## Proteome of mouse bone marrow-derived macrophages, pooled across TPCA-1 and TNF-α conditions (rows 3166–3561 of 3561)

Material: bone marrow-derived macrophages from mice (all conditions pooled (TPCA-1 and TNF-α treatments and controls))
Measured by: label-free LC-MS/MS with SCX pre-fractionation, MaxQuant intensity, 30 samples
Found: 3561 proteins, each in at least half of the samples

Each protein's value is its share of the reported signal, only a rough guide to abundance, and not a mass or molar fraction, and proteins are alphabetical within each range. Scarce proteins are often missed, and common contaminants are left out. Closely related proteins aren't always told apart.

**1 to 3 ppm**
5031439G07Rik
9930111J21Rik2
Aaas
Abcb8
Abcg1
Acad11
Acad12
Adprs
Afg3l1
Agpat1
Agpat2
Agpat4
Akt2
Alad
Ap1g2
Ap1s1
App
Arfgap1
Arhgap12
Arid1a
Armcx3
Ash2l
Atp13a2
Atp6v0a2
Bag5
Bak1
Bckdhb
Bcl2l1
Bcl2l11
Bod1l
Borcs7
Bptf
Btf3
C9orf72
Cant1
Card11
Cars2
Casp3
Cbx5
Ccdc170
Ccdc6
Ccdc86
Cd74
Cd86
Cdc16
Cdk14
Cdkn1a
Cdkn2aip
Cert1
Cfdp1
Clec4a1
Cnep1r1
Cnot3
Cog2
Cops8
Coq3
Crkl
Csad
Ctdsp1
Ctr9
Cul2
Cxxc1
Ddx20
Ddx28
Ddx31
Decr2
Def6
Dennd1a
Dhcr24
Dhrs11
Dhrs3
Dhx38
Dis3
Dock1
Dohh
Dst
Dynll2
Ecm1
Ehmt1
Eif3m
Eif4a2
Elp4
Eml3
Endod1
Eogt
Ep300
Epb41l3
Ermp1
Fam91a1
Fas
Fbxo6
Fgd2
Fgd4
Fgr
Fn1
Fnbp1l
Fnbp4
Foxred1
Galnt1
Gas6
Gbp5
Gbp7
Gemin5
Get4
Gga3
Ggps1
Gipc1
Gle1
Glrx5
Gmpr
Gngt2
Gnpda2
Golim4
Gopc
Gstp1/Gstp2
Gtf2b
Gtf3c4
Gtf3c5
Guf1
Helz2
Herc4
Hfe
Hm13
Hmgb3
Ifi202
Ifi35
Ik
Ikzf1/Ikzf3
Impa2
Insr
Ints4
Ints7
Irf2bpl
Isca2
Itfg1
Itpkb
Kdm1a
Kidins220
Kif16b
Kifap3
Kifbp
Klc2
Kyat3
Lgals8
Lrmda
Maea
Map2k4
Mcm4
Med16
Med20
Memo1
Mfn1
Mfn2
Mndal
Mon2
Morc3
Mov10
Mrpl17
Mrpl27
Mrpl38
Mrpl48
Mrpl50
Mrps10
Mrps15
Mrtfb
Msrb2
Mtfr1l
Mtres1
Mvb12a
Mvd
Myo5b
Nbas
Nbeal2
Ncbp2as2
Nck1
Ncoa3
Ndufaf5
Nelfb
Nfam1
Ngly1
Nhp2
Nipbl
Nle1
Nmd3
Nmnat3
Nop16
Nosip
Nup35
Nup50
Nup54
Nvl
Oas2
Oasl1
Optn
Otud4
Otulin
Pafah1b2
Pals2
Papss1
Parn
Parvg
Paxbp1
Pcid2
Pdpk1
Pecr
Pef1
Pex19
Pfdn4
Pgp
Pgrmc2
Phkb
Phyhd1
Pik3c2a
Pik3cb
Pik3r5
Pilrb
Pip5k1a
Poglut3
Polr2g
Polr2j
Ppfibp1
Ppig
Ppm1b
Ppp4c
Ppp6r1
Prkar2a
Prrc1
Prune1
Psmd10
Pter
Pts
Q9D937 (Uncharacterized protein C11orf98 homolog)
Rbm12
Rbm26
Rbm5
Rbm6
Rbm7
Rcor1/Rcor3
Relb
Reps2
Retreg3
Retsat
Rfc1
Rfc3
Rhbdf2
Rint1
Riox2
Ripk3
Rnf40
Rprd2
Rsrc1
Rwdd1
Rwdd4
Sacs
Sap130
Saraf
Scaf11
Scfd2
Scyl2
Sec16a
Serpinb8
Setd2
Setd3
Shc1
Skic3
Slc16a1
Slc27a4
Slc37a2
Slc4a7
Smarcc1
Smarcd1
Smc2
Smc4
Snrpg
Snx16
Snx18
Spg11
Srsf11
Stag2
Stau1
Stim2
Stk26
Sun1
Taf10
Tamm41
Tbc1d17
Tbc1d24
Tbc1d4
Tbcc
Tdrd7
Thbs1
Thumpd3
Tkfc
Tmem168
Tmem245
Tmem33
Tmem87a
Tmod1
Tnfaip2
Tnfrsf1b
Tnpo3
Tp53bp1
Tprg1l
Trappc10
Trappc4
Trim21
Trim30a
Trip10
Trmu
Tsc22d4
Tstd3
Uba3
Ubr1
Uhrf2
Unc45a
Usp19
Utp14a
Utp15
Utp4
Vps50
Wars2
Wdr37
Wdr77
Wfdc17
Wwp1
Xaf1
Xpo5
Ythdf2
Zc3h15
Zfp384
Zmynd8
Znrf2

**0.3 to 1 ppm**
Adap1
Alkbh5
Amacr
Ampd2
Arb2a
Arg1
Arhgef10l
Arrdc1
Atg4b
Atpaf1
B4galnt1
Bccip
Bpnt2
Bysl
Card9
Ccdc134
Cpt1a
Csf2rb2
Ctnna1
Dis3l2
Dnajc16
Eefsec
Eif2d
Emc3
Endog
Erc1
Exosc4
Fhip2a
Gbp3
Hax1
Lias
Mark3
Nudcd1
Nudt13
Pdzd8
Phf3
Pik3c3
Pole3
Polr1a
Ppan
Q9D7E4 (UPF0449 protein C19orf25 homolog)
Rex1bd
Rin3
Rnf149
Rnf2
Rnf214
Rpusd4
Rrp9
Rsf1
Sipa1l3/Sipa1l1
Sp140
Spg7
Stam
Strip1/Strip2
Syn1
Trio
Tsc2
Usp16
Virma
Wdfy3
Wdr36
Zc3hc1

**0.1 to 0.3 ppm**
Tarbp2
Zc3h7a